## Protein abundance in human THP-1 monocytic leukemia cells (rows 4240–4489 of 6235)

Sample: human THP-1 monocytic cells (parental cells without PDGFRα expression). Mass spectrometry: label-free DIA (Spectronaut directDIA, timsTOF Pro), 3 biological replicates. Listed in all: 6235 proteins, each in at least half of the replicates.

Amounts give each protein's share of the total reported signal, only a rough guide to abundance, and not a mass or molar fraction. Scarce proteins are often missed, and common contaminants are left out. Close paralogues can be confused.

4240. FBXO30 (F-box only protein 30)  27 ppm
4241. MAP3K7 (Mitogen-activated protein kinase kinase kinase 7)  27 ppm
4242. LRBA (Lipopolysaccharide-responsive and beige-like anchor protein)  27 ppm
4243. NME7 (Nucleoside diphosphate kinase homolog 7)  27 ppm
4244. GLMP (Glycosylated lysosomal membrane protein)  27 ppm
4245. KIF20A (Kinesin-like protein KIF20A)  27 ppm
4246. EDEM3 (ER degradation-enhancing alpha-mannosidase-like protein 3)  27 ppm
4247. FAM210A (Protein FAM210A)  27 ppm
4248. NFX1 (Transcriptional repressor NF-X1)  27 ppm
4249. CENPB (Major centromere autoantigen B)  27 ppm
4250. GAB2 (GRB2-associated-binding protein 2)  27 ppm
4251. SLC25A4 (ADP/ATP translocase 1)  27 ppm
4252. PLEKHA2 (Pleckstrin homology domain-containing family A member 2)  27 ppm
4253. UBE2H (Ubiquitin-conjugating enzyme E2 H)  27 ppm
4254. DPM3 (Dolichol-phosphate mannosyltransferase subunit 3)  27 ppm
4255. LTN1 (E3 ubiquitin-protein ligase listerin)  27 ppm
4256. ANKRD44 (Serine/threonine-protein phosphatase 6 regulatory ankyrin repeat subunit B)  27 ppm
4257. ATR (Serine/threonine-protein kinase ATR)  27 ppm
4258. CARD8 (Caspase recruitment domain-containing protein 8)  27 ppm
4259. GCFC2 (Intron Large complex component GCFC2)  27 ppm
4260. LZIC (Protein LZIC)  27 ppm
4261. GPS2 (G protein pathway suppressor 2)  27 ppm
4262. S100P (Protein S100-P)  27 ppm
4263. ADGRL2 (Adhesion G protein-coupled receptor L2)  27 ppm
4264. AVL9 (Late secretory pathway protein AVL9 homolog)  27 ppm
4265. LIN7A (Protein lin-7 homolog A)  27 ppm
4266. RSBN1 (Lysine-specific demethylase 9)  27 ppm
4267. TWSG1 (Twisted gastrulation protein homolog 1)  27 ppm
4268. RIDA (2-iminobutanoate/2-iminopropanoate deaminase)  27 ppm
4269. HINT3 (Adenosine 5'-monophosphoramidase HINT3)  27 ppm
4270. PSMG3 (Proteasome assembly chaperone 3)  27 ppm
4271. VTI1A (Vesicle transport through interaction with t-SNAREs homolog 1A)  27 ppm
4272. HPS6 (BLOC-2 complex member HPS6)  27 ppm
4273. MSL2 (E3 ubiquitin-protein ligase MSL2)  27 ppm
4274. COG7 (Conserved oligomeric Golgi complex subunit 7)  27 ppm
4275. GFM2 (Ribosome-releasing factor 2, mitochondrial)  27 ppm
4276. RALGAPB (Ral GTPase-activating protein subunit beta)  27 ppm
4277. EXOC6 (Exocyst complex component 6)  26 ppm
4278. PIK3CB (Phosphatidylinositol 4,5-bisphosphate 3-kinase catalytic subunit beta isoform)  26 ppm
4279. TFCP2 (Alpha-globin transcription factor CP2)  26 ppm
4280. MTERF3 (Transcription termination factor 3, mitochondrial)  26 ppm
4281. UBP1 (Upstream-binding protein 1)  26 ppm
4282. ELF2 (ETS-related transcription factor Elf-2)  26 ppm
4283. NSMCE3 (Non-structural maintenance of chromosomes element 3 homolog)  26 ppm
4284. AGPAT1 (1-acyl-sn-glycerol-3-phosphate acyltransferase alpha)  26 ppm
4285. ACP3 (Prostatic acid phosphatase)  26 ppm
4286. SKP2 (S-phase kinase-associated protein 2)  26 ppm
4287. SMAD3 (Mothers against decapentaplegic homolog 3)  26 ppm
4288. HELZ (Probable helicase with zinc finger domain)  26 ppm
4289. SCML2 (Sex comb on midleg-like protein 2)  26 ppm
4290. PARP2 (Poly [ADP-ribose] polymerase 2)  26 ppm
4291. TAF9 (Transcription initiation factor TFIID subunit 9)  26 ppm
4292. NUDT12 (NAD-capped RNA hydrolase NUDT12)  26 ppm
4293. NAXD (ATP-dependent (S)-NAD(P)H-hydrate dehydratase)  26 ppm
4294. ATRIP (ATR-interacting protein)  26 ppm
4295. B4GALT3 (Beta-1,4-galactosyltransferase 3)  26 ppm
4296. EMC8 (ER membrane protein complex subunit 8)  26 ppm
4297. NEMP1 (Nuclear envelope integral membrane protein 1)  26 ppm
4298. ATF7IP (Activating transcription factor 7-interacting protein 1)  26 ppm
4299. NFATC2 (Nuclear factor of activated T-cells, cytoplasmic 2)  26 ppm
4300. BAG4 (BAG family molecular chaperone regulator 4)  26 ppm
4301. FIBP (Acidic fibroblast growth factor intracellular-binding protein)  26 ppm
4302. TUBGCP6 (Gamma-tubulin complex component 6)  26 ppm
4303. TARS3 (Threonine--tRNA ligase 2, cytoplasmic)  26 ppm
4304. ABT1 (Activator of basal transcription 1)  26 ppm
4305. RALBP1 (RalA-binding protein 1)  26 ppm
4306. DCAF5 (DDB1- and CUL4-associated factor 5)  26 ppm
4307. RIMOC1 (RAB7A-interacting MON1-CCZ1 complex subunit 1)  26 ppm
4308. WDR89 (WD repeat-containing protein 89)  26 ppm
4309. RABGGTB (Geranylgeranyl transferase type-2 subunit beta)  26 ppm
4310. BCKDK (Branched-chain alpha-ketoacid dehydrogenase kinase)  26 ppm
4311. MYCBP (c-Myc-binding protein)  26 ppm
4312. LMBRD1 (Lysosomal cobalamin transport escort protein LMBD1)  26 ppm
4313. SGF29 (SAGA-associated factor 29)  26 ppm
4314. ABCA1 (Phospholipid-transporting ATPase ABCA1)  26 ppm
4315. NMNAT3 (Nicotinamide/nicotinic acid mononucleotide adenylyltransferase 3)  26 ppm
4316. LYRM7 (Complex III assembly factor LYRM7)  26 ppm
4317. GNPTG (N-acetylglucosamine-1-phosphotransferase subunit gamma)  26 ppm
4318. PHF8 (Histone lysine demethylase PHF8)  26 ppm
4319. SPPL2A (Signal peptide peptidase-like 2A)  26 ppm
4320. TK2 (Thymidine kinase 2, mitochondrial)  26 ppm
4321. SBF1 (Myotubularin-related protein 5)  26 ppm
4322. AIG1 (Androgen-induced gene 1 protein)  26 ppm
4323. ATP5PF (ATP synthase peripheral stalk subunit F6, mitochondrial)  26 ppm
4324. MED23 (Mediator of RNA polymerase II transcription subunit 23)  26 ppm
4325. MBD4 (Methyl-CpG-binding domain protein 4)  26 ppm
4326. RSL24D1 (Probable ribosome biogenesis protein RLP24)  26 ppm
4327. CCDC88A (Girdin)  26 ppm
4328. HAAO (3-hydroxyanthranilate 3,4-dioxygenase)  26 ppm
4329. BLTP3B (Bridge-like lipid transfer protein family member 3B)  26 ppm
4330. VSIR (V-type immunoglobulin domain-containing suppressor of T-cell activation)  26 ppm
4331. AKT1 (RAC-alpha serine/threonine-protein kinase)  26 ppm
4332. PPP2R5C (Serine/threonine-protein phosphatase 2A 56 kDa regulatory subunit gamma isoform)  26 ppm
4333. SETD2 (Histone-lysine N-methyltransferase SETD2)  26 ppm
4334. PTRH2 (Peptidyl-tRNA hydrolase 2, mitochondrial)  26 ppm
4335. MTX3 (Metaxin-3)  26 ppm, seen in 2 of 3
4336. RPS6KB1 (Ribosomal protein S6 kinase beta-1)  26 ppm
4337. CRIP2 (Cysteine-rich protein 2)  26 ppm
4338. BLM (RecQ-like DNA helicase BLM)  26 ppm
4339. TEX10 (Testis-expressed protein 10)  26 ppm
4340. ARK2N (Protein ARK2N)  26 ppm
4341. PSMD10 (26S proteasome non-ATPase regulatory subunit 10)  26 ppm
4342. REPIN1 (DNA-binding protein REPIN1)  26 ppm
4343. SPC24 (Kinetochore protein Spc24)  26 ppm
4344. SLC35F6 (Solute carrier family 35 member F6)  26 ppm
4345. NSUN5 (28S rRNA (cytosine-C(5))-methyltransferase)  26 ppm
4346. SGTB (Small glutamine-rich tetratricopeptide repeat-containing protein beta)  26 ppm
4347. HENMT1 (Small RNA 2'-O-methyltransferase)  26 ppm
4348. PSMF1 (Proteasome inhibitor PI31 subunit)  26 ppm
4349. PRKCI (Protein kinase C iota type)  26 ppm
4350. RABGAP1 (Rab GTPase-activating protein 1)  26 ppm
4351. ZNF346 (Zinc finger protein 346)  26 ppm
4352. IGFBP7 (Insulin-like growth factor-binding protein 7)  26 ppm
4353. COPS8 (COP9 signalosome complex subunit 8)  26 ppm
4354. DDB2 (DNA damage-binding protein 2)  26 ppm
4355. GPATCH8 (G patch domain-containing protein 8)  26 ppm
4356. CTNND1 (Catenin delta-1)  26 ppm
4357. NDUFAF1 (Complex I intermediate-associated protein 30, mitochondrial)  26 ppm
4358. TRIM14 (Tripartite motif-containing protein 14)  26 ppm
4359. METTL17 (Ribosome assembly protein METTL17, mitochondrial)  25 ppm
4360. SFXN2 (Sideroflexin-2)  25 ppm
4361. VPS52 (Vacuolar protein sorting-associated protein 52 homolog)  25 ppm
4362. PPP2R2D (Serine/threonine-protein phosphatase 2A 55 kDa regulatory subunit B delta isoform)  25 ppm
4363. ANKRD54 (Ankyrin repeat domain-containing protein 54)  25 ppm
4364. RASA1 (Ras GTPase-activating protein 1)  25 ppm
4365. HOXA10 (Homeobox protein Hox-A10)  25 ppm
4366. DCAF10 (DDB1- and CUL4-associated factor 10)  25 ppm
4367. IRF7 (Interferon regulatory factor 7)  25 ppm
4368. PHC2 (Polyhomeotic-like protein 2)  25 ppm
4369. SYF2 (Pre-mRNA-splicing factor SYF2)  25 ppm
4370. EFR3A (Protein EFR3 homolog A)  25 ppm
4371. MAP4K4 (Mitogen-activated protein kinase kinase kinase kinase 4)  25 ppm
4372. TTC9C (Tetratricopeptide repeat protein 9C)  25 ppm
4373. BCAP29 (B-cell receptor-associated protein 29)  25 ppm
4374. B3GALNT2 (UDP-GalNAc:beta-1,3-N-acetylgalactosaminyltransferase 2)  25 ppm
4375. ZNHIT2 (Zinc finger HIT domain-containing protein 2)  25 ppm
4376. SRC (Proto-oncogene tyrosine-protein kinase Src)  25 ppm
4377. RLIG1 (RNA ligase 1)  25 ppm
4378. SYNJ2BP (Synaptojanin-2-binding protein)  25 ppm
4379. SETX (Probable helicase senataxin)  25 ppm
4380. UBE2R2 (Ubiquitin-conjugating enzyme E2 R2)  25 ppm
4381. DDX19A (ATP-dependent RNA helicase DDX19A)  25 ppm
4382. MLLT1 (Protein ENL)  25 ppm
4383. CHD3 (Chromodomain-helicase-DNA-binding protein 3)  25 ppm
4384. FOXJ3 (Forkhead box protein J3)  25 ppm
4385. NOL9 (Polynucleotide 5'-hydroxyl-kinase NOL9)  25 ppm
4386. PNPLA2 (Patatin-like phospholipase domain-containing protein 2)  25 ppm
4387. IRF2 (Interferon regulatory factor 2)  25 ppm
4388. TSC2 (Tuberin)  25 ppm
4389. SMYD3 (Histone-lysine N-methyltransferase SMYD3)  25 ppm
4390. IFIT5 (Interferon-induced protein with tetratricopeptide repeats 5)  25 ppm
4391. ZNF830 (Zinc finger protein 830)  25 ppm
4392. E2F4 (Transcription factor E2F4)  25 ppm
4393. IRAK1 (Interleukin-1 receptor-associated kinase 1)  25 ppm
4394. RMND1 (Required for meiotic nuclear division protein 1 homolog)  25 ppm
4395. WRN (Bifunctional 3'-5' exonuclease/ATP-dependent helicase WRN)  25 ppm
4396. PAN3 (PAN2-PAN3 deadenylation complex subunit PAN3)  25 ppm
4397. CD36 (Platelet glycoprotein 4)  25 ppm
4398. PIP4P1 (Type 1 phosphatidylinositol 4,5-bisphosphate 4-phosphatase)  25 ppm
4399. ZNF217 (Zinc finger protein 217)  25 ppm
4400. GGCX (Vitamin K-dependent gamma-carboxylase)  25 ppm
4401. BUB1 (Mitotic checkpoint serine/threonine-protein kinase BUB1)  25 ppm
4402. ORC5 (Origin recognition complex subunit 5)  25 ppm
4403. FBXO38 (F-box only protein 38)  25 ppm
4404. TRAPPC5 (Trafficking protein particle complex subunit 5)  25 ppm
4405. PMS2 (Mismatch repair endonuclease PMS2)  25 ppm
4406. GPR108 (Protein GPR108)  25 ppm
4407. HIGD1A (HIG1 domain family member 1A, mitochondrial)  25 ppm
4408. NFKBIB (NF-kappa-B inhibitor beta)  25 ppm
4409. MAP2K3 (Dual specificity mitogen-activated protein kinase kinase 3)  25 ppm
4410. SLMAP (Sarcolemmal membrane-associated protein)  25 ppm
4411. CD109 (CD109 antigen)  25 ppm
4412. SRCAP (Helicase SRCAP)  25 ppm
4413. AATF (Protein AATF)  25 ppm
4414. SASH1 (SAM and SH3 domain-containing protein 1)  25 ppm
4415. PRPF18 (Pre-mRNA-splicing factor 18)  25 ppm
4416. MAN2C1 (Alpha-mannosidase 2C1)  25 ppm
4417. ITM2C (Integral membrane protein 2C)  25 ppm
4418. PDP1 ([Pyruvate dehydrogenase [acetyl-transferring]]-phosphatase 1, mitochondrial)  25 ppm
4419. VRK3 (Serine/threonine-protein kinase VRK3)  25 ppm
4420. NPEPL1 (Probable aminopeptidase NPEPL1)  25 ppm
4421. YBX3 (Y-box-binding protein 3)  25 ppm
4422. SAAL1 (Protein SAAL1)  25 ppm
4423. PIK3CG (Phosphatidylinositol 4,5-bisphosphate 3-kinase catalytic subunit gamma isoform)  25 ppm
4424. COQ3 (Ubiquinone biosynthesis O-methyltransferase, mitochondrial)  25 ppm
4425. FIRRM (FIGNL1-interacting regulator of recombination and mitosis)  25 ppm
4426. MRM3 (rRNA methyltransferase 3, mitochondrial)  25 ppm
4427. HLA-E (HLA class I histocompatibility antigen, alpha chain E)  25 ppm
4428. CCDC91 (Coiled-coil domain-containing protein 91)  25 ppm
4429. BRCC3 (Lys-63-specific deubiquitinase BRCC36)  25 ppm
4430. TARBP2 (RISC-loading complex subunit TARBP2)  25 ppm
4431. PHLPP1 (PH domain leucine-rich repeat-containing protein phosphatase 1)  25 ppm
4432. OBSL1 (Obscurin-like protein 1)  25 ppm
4433. VPS28 (Vacuolar protein sorting-associated protein 28 homolog)  25 ppm
4434. TRAPPC9 (Trafficking protein particle complex subunit 9)  24 ppm
4435. MKRN2 (E3 ubiquitin-protein ligase makorin-2)  24 ppm
4436. KDM3A (Lysine-specific demethylase 3A)  24 ppm
4437. HUS1 (Checkpoint protein HUS1)  24 ppm
4438. SUMF1 (Formylglycine-generating enzyme)  24 ppm
4439. MFSD5 (Molybdate-anion transporter)  24 ppm
4440. CNOT6L (CCR4-NOT transcription complex subunit 6-like)  24 ppm
4441. ERCC6L (DNA excision repair protein ERCC-6-like)  24 ppm
4442. TTC38 (Tetratricopeptide repeat protein 38)  24 ppm
4443. FBXO7 (F-box only protein 7)  24 ppm
4444. ZFAND1 (AN1-type zinc finger protein 1)  24 ppm
4445. GALC (Galactocerebrosidase)  24 ppm
4446. ALDH7A1 (Alpha-aminoadipic semialdehyde dehydrogenase)  24 ppm
4447. COMMD4 (COMM domain-containing protein 4)  24 ppm
4448. PRAG1 (Inactive tyrosine-protein kinase PRAG1)  24 ppm
4449. IL1RAP (Interleukin-1 receptor accessory protein)  24 ppm
4450. BRD8 (Bromodomain-containing protein 8)  24 ppm
4451. PTRHD1 (Putative peptidyl-tRNA hydrolase PTRHD1)  24 ppm
4452. ZNF644 (Zinc finger protein 644)  24 ppm
4453. SURF1 (Surfeit locus protein 1)  24 ppm
4454. POLR2M (DNA-directed RNA polymerase II subunit GRINL1A)  24 ppm
4455. AP4E1 (AP-4 complex subunit epsilon-1)  24 ppm
4456. LAMTOR2 (Ragulator complex protein LAMTOR2)  24 ppm
4457. XYLB (Xylulose kinase)  24 ppm
4458. AP4M1 (AP-4 complex subunit mu-1)  24 ppm
4459. INTS6 (Integrator complex subunit 6)  24 ppm
4460. CSNK1E (Casein kinase I isoform epsilon)  24 ppm
4461. TAF2 (Transcription initiation factor TFIID subunit 2)  24 ppm
4462. ZNF330 (Zinc finger protein 330)  24 ppm
4463. DIAPH3 (Protein diaphanous homolog 3)  24 ppm
4464. WDFY3 (WD repeat and FYVE domain-containing protein 3)  24 ppm
4465. NDUFA5 (NADH dehydrogenase [ubiquinone] 1 alpha subcomplex subunit 5)  24 ppm
4466. CTDNEP1 (CTD nuclear envelope phosphatase 1)  24 ppm
4467. RAB39A (Ras-related protein Rab-39A)  24 ppm
4468. WDR7 (WD repeat-containing protein 7)  24 ppm
4469. RBKS (Ribokinase)  24 ppm
4470. POLE (DNA polymerase epsilon catalytic subunit A)  24 ppm
4471. SH2B2 (SH2B adapter protein 2)  24 ppm
4472. SETD7 (Histone-lysine N-methyltransferase SETD7)  24 ppm
4473. UIMC1 (BRCA1-A complex subunit RAP80)  24 ppm
4474. UBE2J1 (Ubiquitin-conjugating enzyme E2 J1)  24 ppm
4475. GCSH (Glycine cleavage system H protein, mitochondrial)  24 ppm
4476. KANK2 (KN motif and ankyrin repeat domain-containing protein 2)  24 ppm
4477. ARPP19 (cAMP-regulated phosphoprotein 19)  24 ppm
4478. ZFTRAF1 (Zinc finger TRAF-type-containing protein 1)  24 ppm
4479. HIRA (Protein HIRA)  24 ppm
4480. TLR2 (Toll-like receptor 2)  24 ppm
4481. PODXL (Podocalyxin)  24 ppm
4482. STRN4 (Striatin-4)  24 ppm
4483. ATG13 (Autophagy-related protein 13)  24 ppm
4484. MRPS10 (Small ribosomal subunit protein uS10m)  24 ppm
4485. RNF149 (E3 ubiquitin-protein ligase RNF149)  24 ppm
4486. ZNF787 (Zinc finger protein 787)  24 ppm
4487. MAP2K6 (Dual specificity mitogen-activated protein kinase kinase 6)  24 ppm
4488. TAF4 (Transcription initiation factor TFIID subunit 4)  24 ppm
4489. DEGS1 (Sphingolipid delta(4)-desaturase DES1)  24 ppm